== N-Acetylarginine ==

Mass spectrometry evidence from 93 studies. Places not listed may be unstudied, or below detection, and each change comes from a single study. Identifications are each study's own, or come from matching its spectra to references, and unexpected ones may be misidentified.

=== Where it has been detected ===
• blood plasma (Homo sapiens) | 15 studies
• blood serum (Mus musculus) | 9 studies
• feces (Homo sapiens) | 6 studies
• cecal contents (Mus musculus) | 4 studies
• blood plasma (Mus musculus) | 4 studies
• blood serum (Homo sapiens) | 3 studies
• skeletal muscle (Bos taurus) | 2 studies
• blood serum (Canis lupus familiaris) | 2 studies
• urine (Homo sapiens) | 2 studies
• A549 cells (Homo sapiens) | 2 studies
• lung (Mus musculus) | 2 studies
• feces (Mus musculus) | 2 studies
• CD4+ T cells (Mus musculus) | 2 studies
• heart (Mus musculus) | 2 studies
• liver (Mus musculus) | 2 studies
• colon contents (Mus musculus) | 2 studies
• hippocampus (Mus musculus) | 2 studies
• hippocampus (Rattus norvegicus) | 2 studies
• right ventricle (Rattus norvegicus) | 2 studies
• feces (microbial community with Homo sapiens) | 2 studies
• edible part (Allium sativum) | 1 study
• whole animal (Aphaenogaster picea) | 1 study
• MDCK cells (Canis lupus familiaris) | 1 study
• blood plasma (Canis lupus familiaris) | 1 study
• feces (Canis lupus familiaris) | 1 study
• edible part (Capsicum annuum) | 1 study
• edible part (Cicer arietinum) | 1 study
• head (Drosophila melanogaster) | 1 study
• cultured cells (Eggerthella lenta) | 1 study
• fruit (Eriobotrya japonica) | 1 study
• cultured cells (Escherichia coli) | 1 study
• edible part (Fragaria x ananassa) | 1 study
• cultured cells (Fusobacterium nucleatum) | 1 study
• leaf (Gastrolobium bilobum) | 1 study
• edible part (Glycine max) | 1 study
• HT-29 cells (Homo sapiens) | 1 study
• breast milk (Homo sapiens) | 1 study
• blood serum (Homo sapiens with Plasmodium falciparum) | 1 study
• liver (Homo sapiens) | 1 study
• HK-2 cells (Homo sapiens) | 1 study
• 786-O cells (Homo sapiens) | 1 study
• 786-M1A cells (Homo sapiens) | 1 study
• 786-M2A cells (Homo sapiens) | 1 study
• neutrophils (Homo sapiens) | 1 study
• fallopian tube epithelial cells (Homo sapiens) | 1 study
• ovarian cancer cells (Homo sapiens) | 1 study
• left ventricle (Homo sapiens) | 1 study
• cerebrospinal fluid (Homo sapiens) | 1 study
• skin-derived cells (Homo sapiens) | 1 study
• lymphoblastoid cells (Homo sapiens) | 1 study
• IMR-90 cells (Homo sapiens) | 1 study
• H1299 cells (Homo sapiens) | 1 study
• clear cell renal cell carcinoma (Homo sapiens) | 1 study
• kidney (Homo sapiens) | 1 study
• cecal contents (Mus musculus with Clostridioides difficile) | 1 study
• blood plasma (Mus musculus with Plasmodium chabaudi) | 1 study
• cecum (Mus musculus with Escherichia coli) | 1 study
• cecum (Mus musculus) | 1 study
• kidney epithelial cells (Mus musculus) | 1 study
• kidney (Mus musculus) | 1 study
• spleen B cells (Mus musculus) | 1 study
• cultured kidney cells (Mus musculus) | 1 study
• embryonic liver (Mus musculus) | 1 study
• embryonic cerebrospinal fluid (Mus musculus) | 1 study
• colon mucosa (Mus musculus) | 1 study
• cortex (Mus musculus) | 1 study
• stomach contents (Mus musculus) | 1 study
• proximal small intestine contents (Mus musculus) | 1 study
• mid small intestine contents (Mus musculus) | 1 study
• distal small intestine contents (Mus musculus) | 1 study
• spleen (Mus musculus) | 1 study
• amygdala (Mus musculus) | 1 study
• Pfa1 cells (Mus musculus) | 1 study
• cerebral cortex (Mus musculus) | 1 study
• gastrocnemius muscle (Mus musculus) | 1 study
• portal vein plasma (Mus musculus) | 1 study
• small cell lung cancer cells (Mus musculus) | 1 study
• CD8+ T cells (Mus musculus) | 1 study
• edible part (Ocimum basilicum) | 1 study
• edible part (Phaseolus vulgaris) | 1 study
• fruit (Phoenix dactylifera) | 1 study
• hypothalamus (Rattus norvegicus) | 1 study
• brain (Rattus norvegicus) | 1 study
• urine (Rattus norvegicus) | 1 study
• cerebrospinal fluid (Rattus norvegicus) | 1 study
• blood plasma (Rattus norvegicus) | 1 study
• adult female worms (Schistosoma mansoni) | 1 study
• leaf (Sisymbrium officinale) | 1 study
• edible part (Solanum tuberosum) | 1 study
• edible part (Spinacia oleracea) | 1 study
• tachyzoites (Toxoplasma gondii) | 1 study
• flag leaf (Triticum aestivum) | 1 study
• cultured cells (Veillonella parvula) | 1 study
• tadpole (Xenopus tropicalis) | 1 study
• tail (Xenopus tropicalis) | 1 study
• whole tadpole (Xenopus tropicalis) | 1 study
• stromatolite mat (microbial community) | 1 study
• dental plaque (microbial community with Homo sapiens) | 1 study

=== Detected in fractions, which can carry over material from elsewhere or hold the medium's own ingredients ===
• breast milk, fat fraction (Homo sapiens) | 1 study
• breast milk, skim fraction (Homo sapiens) | 1 study
• heart interstitial fluid, interstitial fluid (Mus musculus) | 1 study
• kidney interstitial fluid, interstitial fluid (Mus musculus) | 1 study
• liver interstitial fluid, interstitial fluid (Mus musculus) | 1 study
• lung interstitial fluid, interstitial fluid (Mus musculus) | 1 study
• cultured cells, culture medium (Veillonella parvula) | 1 study

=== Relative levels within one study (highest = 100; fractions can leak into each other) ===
• Mus musculus: kidney 100, lung 80, liver 76, heart 20
• Mus musculus: kidney interstitial fluid interstitial fluid 100, lung interstitial fluid interstitial fluid 43, liver interstitial fluid interstitial fluid 38, heart interstitial fluid interstitial fluid 12
• Homo sapiens: HK-2 cells 100, 786-O cells 17, 786-M1A cells 15, 786-M2A cells 8

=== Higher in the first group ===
• amoxicillin vs vehicle, in luminal contents of the cecum of C57BL/6 mice: 1.9-fold (n=6)
• 129S6 vs C57BL/6J, in cecal contents of male 129S6 mice fed a high-fat diet vs cecal contents of male C57BL/6J mice fed a high-fat diet: 2.8-fold (n=6)
• amoxicillin vs vehicle, in luminal contents of the colon of C57BL/6 mice: 3.4-fold (n=5)
• 48 h vs 6 h of growth in CHG-R medium, in anaerobic liquid cultures of Eggerthella lenta (cells and medium): 1.7-fold (n=3)
• 48 h vs 6 h of growth in Gifu medium, in anaerobic liquid cultures of Fusobacterium nucleatum (cells and medium): 4.8-fold (n=3)
• week 2 vs week 1 after diagnosis, in stool of people with primary Clostridioides difficile infection: 1.5-fold (n=46)
• week 4 vs week 1 after diagnosis, in stool of people with primary Clostridioides difficile infection: 1.8-fold (n=36)
• high temperature vs control temperature, 7 days, in flag leaves of bread wheat cultivar Sonalika: 2.3-fold (n=6)
• glial Ak1 knockdown vs no knockdown, both with neuronal alpha-synuclein, in heads of adult Drosophila melanogaster: 1.9-fold (n=3)
• Fh1 knockout vs Fh1 floxed, both with Cas9 only, in Fh1 floxed mouse kidney epithelial cells expressing Cas9: 2.4-fold (n=3)
• Fh1 knockout vs Fh1 floxed, both with Cas9 only, in Fh1 floxed mouse kidney epithelial cells expressing Cas9: 1.9-fold (n=3)
• ASCL1-high neuroendocrine floaters vs ASCL1-low non-neuroendocrine stickers, in small cell lung cancer cells derived from Rb1/Trp53 floxed (RP) mouse tumours: 5.3-fold (n=10)

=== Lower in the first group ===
• 786-M1A ccRCC cells vs HK2 renal epithelial cells, in human 786-M1A clear cell renal carcinoma metastatic cells cultured in Plasmax with 2.5% FBS vs human HK2 renal proximal tubule epithelial cells cultured in Plasmax with 2.5% FBS: 4.2-fold (n=12)
• 786-M2A ccRCC cells vs HK2 renal epithelial cells, in human 786-M2A clear cell renal carcinoma metastatic cells cultured in Plasmax with 2.5% FBS vs human HK2 renal proximal tubule epithelial cells cultured in Plasmax with 2.5% FBS: 8.1-fold (n=12)
• 786-O ccRCC cells vs HK2 renal epithelial cells, in human 786-O clear cell renal carcinoma cells cultured in Plasmax with 2.5% FBS vs human HK2 renal proximal tubule epithelial cells cultured in Plasmax with 2.5% FBS: 3.9-fold (n=12)
• low-dose glucagon infusion 71 h vs before infusion, in blood plasma of healthy adults with overweight or obesity: 1.8-fold (n=11)
• high-dose glucagon infusion 71 h vs before infusion, in blood plasma of healthy adults with overweight or obesity: 2.8-fold (n=10)
• low-dose glucagon vs placebo, both at 71 h of infusion, in blood plasma of healthy adults with overweight or obesity: 2-fold (n=10)
• high-dose glucagon vs placebo, both at 71 h of infusion, in blood plasma of healthy adults with overweight or obesity: 2.5-fold (n=10)
• low-fiber purified diet vs chow, both with anti-PD-1, in serum of female C57BL/6J mice bearing subcutaneous tumors: 1.7-fold (n=8)
• Fbxo7 LacZ/LacZ mutant vs wild type, both activated for 48 h, in CD4+ T cells isolated from spleens of Fbxo7 LacZ mice and activated in culture with anti-CD3 and anti-CD28: 1.6-fold (n=6)
• 30 h after C. difficile challenge vs before challenge, in cecal content of cefoperazone-treated adult C57BL/6 mice: 5.2-fold (n=7)
• Crohn's disease vs non-IBD controls, in human stool samples: 2.4-fold (n=56)
• exclusive enteral nutrition diet vs omnivore diet, in stool of healthy adult volunteers: 1.9-fold (n=10)
• high temperature vs control temperature, 7 days, in flag leaves of stay-green bread wheat genotype: 1.6-fold (n=6)
• high temperature vs control temperature, 10 days, in flag leaves of stay-green bread wheat genotype: 2.4-fold (n=6)

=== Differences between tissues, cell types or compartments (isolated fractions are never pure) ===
• portal vein plasma vs cardiac plasma, both on chow diet, in Mus musculus blood plasma: 2.1-fold higher (n=8)
• kidney vs heart, in Mus musculus: 3.5-fold higher (n=8)
• kidney vs heart interstitial fluid, in Mus musculus interstitial fluid: 5.6-fold higher (n=8)
• liver vs heart, in Mus musculus: 3.2-fold higher (n=8)
• liver vs heart interstitial fluid, in Mus musculus interstitial fluid: 2.2-fold higher (n=8)
• lung vs heart, in Mus musculus: 4-fold higher (n=7)
• lung vs heart interstitial fluid, in Mus musculus interstitial fluid: 4.7-fold higher (n=8)
• portal vein vs cardiac plasma, 129S6 mice, in Mus musculus: 2.2-fold lower (n=6)